## GAPDH Glyceraldehyde-3-phosphate dehydrogenase in Bos taurus

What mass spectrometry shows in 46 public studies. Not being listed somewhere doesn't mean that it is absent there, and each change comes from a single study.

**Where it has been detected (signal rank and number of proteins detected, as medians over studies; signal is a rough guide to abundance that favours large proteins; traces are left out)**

soft palate epithelial cells (Bos taurus with Foot-and-mouth disease virus): no. 3 of 2400 (1 study)
liver: no. 3 of 720 (1 study)
kidney: no. 10 of 5200 (1 study)
myoblasts: no. 10 of 4800 (1 study)
arcuate nucleus: no. 15 of 4300 (1 study)
peripheral blood lymphocytes: no. 11 of 1900 (1 study)
skeletal muscle: no. 7 of 580 (2 studies)
endometrial epithelial cells: no. 12 of 1700 (1 study)
longissimus thoracis muscle: no. 8 of 600 (1 study)
rumen wall: no. 8 of 560 (1 study)
anterior pituitary: no. 21 of 3800 (1 study)
cerebral cortex: no. 14 of 1200 (1 study)
MDBK cells: no. 26 of 3100 (1 study)
vitreous humor: no. 16 of 1200 (1 study)
MDBK cells (Bos taurus with Caprine alphaherpesvirus 1): no. 27 of 3100 (1 study)
milk somatic cells: no. 22 of 1500 (1 study)
oocytes: no. 15 of 700 (2 studies)
submandibular gland: no. 35 of 3100 (1 study)
corpus luteum: no. 26 of 1700 (1 study)
granulosa cells: no. 58 of 4100 (1 study)
embryo: no. 48 of 1700 (1 study)
blastocyst: no. 64 of 2200 (2 studies, 45 to 83)
testis: no. 100 of 4400 (1 study)
4-6 cell embryo: no. 63 of 1600 (1 study)
rumen epithelium: no. 90 of 3000 (1 study)
8-12 cell embryo: no. 68 of 1600 (1 study)
foodcrust: no. 51 of 230 (1 study)
blood serum: no. 69 of 400 (1 study)
sperm: no. 160 of 1700 (3 studies, 130 to 330)
Brie cheese (microbial community with Bos taurus): no. 280 of 1400 (1 study)
milk: no. 170 of 410 (2 studies, 120 to 220)
milk (Bos mutus with Bos taurus): no. 200 of 410 (1 study)
yogurt (microbial community with Bos taurus): no. 310 of 580 (1 study)
cottage cheese (microbial community with Bos taurus): no. 400 of 700 (1 study)

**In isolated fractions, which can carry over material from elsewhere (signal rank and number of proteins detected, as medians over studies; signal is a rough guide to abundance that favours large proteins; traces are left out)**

vitreous humor, extracellular vesicles: no. 1 of 970 (1 study)
rod outer segments, membranes: no. 4 of 2900 (1 study)
lens cortex, insoluble fraction: no. 6 of 1200 (1 study)
oviduct, decellularized extracellular matrix: no. 23 of 2500 (1 study)
ovarian cortex, decellularized extracellular matrix: no. 22 of 1900 (1 study)
ovarian medulla, decellularized extracellular matrix: no. 24 of 2200 (1 study)
endometrium, decellularized extracellular matrix: no. 24 of 1900 (1 study)
retinal rod outer segment discs, membranes: no. 15 of 380 (1 study)
blood serum, filter-retained particles: no. 27 of 1100 (1 study)
lens cortex, soluble fraction: no. 23 of 710 (1 study)
BL20 cells, extracellular vesicles (Bos taurus with Theileria annulata): no. 29 of 810 (1 study)
uterine fluid, extracellular vesicles: no. 48 of 1600 (2 studies, 46 to 49)
bone, guanidine HCl extract: no. 34 of 620 (1 study)
retinal rod outer segment discs, soluble fraction: no. 18 of 140 (1 study)
bone, hydroxylamine extract: no. 34 of 410 (1 study)
liver, membranes: no. 61 of 1000 (1 study)
bone, hydroxylamine extract of residue: no. 44 of 290 (1 study)
heart, mitochondria: no. 230 of 3500 (1 study)
milk, extracellular vesicles: no. 100 of 500 (2 studies, 65 to 140)
seminal plasma, extracellular vesicles: no. 210 of 1800 (1 study)

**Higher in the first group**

culture medium of knee articular cartilage explants from 1-2-week-old calves; mechanical injury vs uninjured: 1.6-fold (n=3)
culture medium of knee articular cartilage explants from 1-2-week-old calves; injury plus cytokines vs untreated: 1.5-fold (n=3)

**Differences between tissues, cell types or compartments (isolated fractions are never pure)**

insoluble fraction of lens cortex fiber cells from bovine lenses; outer cortex region 2 vs inner cortex: 1.7-fold lower (n=4)